**Proteasome subunit alpha type (I1L3S2) in Glycine max**

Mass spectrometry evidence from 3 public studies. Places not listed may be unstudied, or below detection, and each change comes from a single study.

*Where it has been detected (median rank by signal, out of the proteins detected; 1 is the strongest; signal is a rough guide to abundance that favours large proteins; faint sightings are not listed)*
- alternative protein food; no. 600 of 4300 (1 study)
- leaf; no. 900 of 7200 (1 study)
- seed; no. 1600 of 3500 (1 study)